**Serum small molecules of healthy pet dogs by positive-mode reversed-phase LC-MS**

Serum was taken by venipuncture from healthy neutered or spayed pet dogs of several breeds. These dogs served as controls for a study of naturally occurring canine diabetes. Time of collection after a meal was matched to the diabetic dogs as far as possible.

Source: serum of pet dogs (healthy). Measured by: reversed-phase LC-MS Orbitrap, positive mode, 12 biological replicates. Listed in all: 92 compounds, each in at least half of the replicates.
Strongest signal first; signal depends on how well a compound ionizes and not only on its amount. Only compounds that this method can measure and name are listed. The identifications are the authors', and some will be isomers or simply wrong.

rank	compound
1	Leucine
2	Proline
3	Valine or 5-Aminopentanoic acid or Norvaline
4	Betaine
5	Phenylalanine
6	Tryptophan
7	Creatinine
8	Carnitine
9	Hexose
10	Glutamine
11	LPC 18:0
12	Methionine
13	LPC 16:0
14	Methylhistidine
15	Choline
16	Methionine sulfoxide
17	Creatine
18	Hypoxanthine
19	Pyroglutamic acid
20	Arginine
21	Citrulline
22	Threonine or Homoserine
23	GABA
24	gamma-Butyrobetaine
25	Allantoin
26	Kynurenine
27	Alanine or Sarcosine
28	Histidine
29	Kynurenic acid
30	Nicotinamide
31	Adenosine
32	6-Deoxyhexose
33	Pipecolic acid
34	Carnosine
35	5-Aminolevulinic acid
36	Uric acid
37	N1-Methylnicotinamide
38	Serotonin
39	N-Methyl-aspartic acid
40	LPC 16:1
41	5-Hydroxymethylfurfural
42	Taurine
43	LPE 18:0
44	N-alpha-Acetyllysine
45	3-Ureidopropionic acid
46	CAR 3:0
47	4-Guanidinobutanoic acid
48	LPE 20:4
49	Cytidine
50	Urocanic acid
51	CAR 5:0
52	Methyl indole-3-acetate
53	Pyridoxal
54	LPE 18:1
55	Isocytosine
56	Pantothenic acid
57	Taurocholic acid
58	Anthranilic acid
59	N-Acetylalanine
60	Serine
61	5-Hydroxytryptophan
62	Taurodeoxycholic acid
63	2-Aminoadipic acid or N-Methylglutamic acid
64	Imidazoleacetic acid
65	Uracil
66	N-Formylkynurenine
67	Ribose
68	Phenethylamine
69	LPE 22:6
70	Aspartic acid
71	N-Acetylputrescine
72	Methyl beta-D-galactoside
73	Adenine
74	Sulcatol
75	Taurochenodeoxycholic acid
76	N1-Methyl-4-pyridone-5-carboxamide
77	Glycine
78	Citric acid
79	2-Aminophenol
80	N-Acetylaspartic acid
81	N-Acetylarginine
82	Tetrahydrothiophene 1-oxide
83	Succinic acid
84	Lactic acid
85	trans-Cinnamic acid
86	LPE 22:4
87	3-Hydroxy-3-methylglutaric acid
88	3-Hydroxykynurenine
89	Sphingosine
90	Tyramine
91	Uridine
92	3-Methoxytyramine

Free amino acids dominate the top of the list, with leucine, proline, valine, phenylalanine and tryptophan all high. Betaine, creatinine, carnitine and choline are also prominent, as expected for circulating blood. Because time since the last meal was not fixed, diet-derived molecules are likely to vary between individuals.